Title: Homo sapiens RARG, Retinoic acid receptor gamma

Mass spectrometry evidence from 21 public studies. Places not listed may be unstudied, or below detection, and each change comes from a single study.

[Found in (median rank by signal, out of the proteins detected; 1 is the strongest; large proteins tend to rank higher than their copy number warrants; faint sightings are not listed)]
- germinal vesicle oocytes: #2700 of 6000 (1 study)
- 2-cell embryo: #3800 of 6100 (1 study)
- Ewing sarcoma cells: #4600 of 7300 (1 study)
- articular chondrocytes: #4900 of 7200 (1 study)
- MCF7 cells: #5600 of 8600 (3 studies, 5400 to 5900)
- HaCaT cells: #5800 of 8400 (1 study)

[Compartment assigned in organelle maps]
- nucleosol: HCC827 cells, NCI-H322 cells
- nucleus: NCI-H1975 cells, NCI-H2009 cells

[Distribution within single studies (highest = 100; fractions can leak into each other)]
- MCF7 cells 100, HCC1187 cells 66, HCC70 cells 62, LCC2 cells 59, down to BT-549 cells 32
- HCC1937 cells 100, MDA-MB-468 cells 59, HCC1599 cells 59, SUM185PE cells 50, down to MDA-MB-453 cells 36
- SEM cells 100, CCRF-HSB-2 cells 87, ALL-SIL cells 60, TMD5 cells 56, down to BE-13 cells 25

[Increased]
- early-stage non-small cell lung cancer tumours; squamous cell carcinoma vs adenocarcinoma: 1.9-fold (n=32)
- human SW1222 colorectal cancer cells; hypoxia vs normoxia, both at pH 6.4: 2.4-fold (n=3)
- human SW1222 colorectal cancer cells; acidic pH 6.4 vs pH 7.4, both in hypoxia: 1.9-fold (n=3)

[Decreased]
- human HCT-116 colon cancer cells; CB039 (24 h) vs DMSO: 2-fold (n=4)
- human HEK cells with inducible His-tagged SPG7; doxycycline-induced SPG7 E409Q vs uninduced (DMSO): 1.8-fold (n=5)
- human HEK293T cells; miR-34a vs negative control siRNA: 1.6-fold (n=5)
- human HEK293T cells; abasic-modified miR-34a vs negative control siRNA: 1.5-fold (n=5)
- human HMC3 microglial cells; narciclasine (24 h) vs DMSO: 1.5-fold (n=3)
- human LNCaP prostate cancer cells vs human RWPE-1 benign prostate epithelial cells; LNCaP prostate cancer cells vs benign RWPE-1 cells, both in MEM: quantified only in RWPE-1 MEM (n=3)
- human PaTu-8902 pancreatic cancer cells; 5 uM brequinar (7 days) vs DMSO: 1.6-fold (n=3)
- human PC3 prostate cancer cells vs human RWPE-1 benign prostate epithelial cells; PC3 prostate cancer cells vs benign RWPE-1 cells, both in MEM: quantified only in RWPE-1 MEM (n=3)

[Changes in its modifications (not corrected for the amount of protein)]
- S36 phosphorylation (P13631): human ML-1 cells; 10% serum (10 min) vs untreated: 3-fold lower (n=4)